# dnaE1 (DNA polymerase III subunit alpha) in Mycobacterium tuberculosis

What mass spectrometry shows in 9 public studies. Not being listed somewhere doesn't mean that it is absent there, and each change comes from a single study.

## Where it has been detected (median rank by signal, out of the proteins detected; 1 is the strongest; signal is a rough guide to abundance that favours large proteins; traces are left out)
* cultured cells — no. 1400 of 2100 (9 studies, middle half 920 to 1400)

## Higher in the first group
* Mycobacterium tuberculosis H37Ra cells grown in 7H9 medium with OADC | corramycin (0.125x MIC, 5 d) vs DMSO | 1.9-fold (n=4)

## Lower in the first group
* cell lysate of Mycobacterium tuberculosis clinical isolate S169 cultures | acid stress pH 4.5 vs pH 6.5 | 1.6-fold (n=3)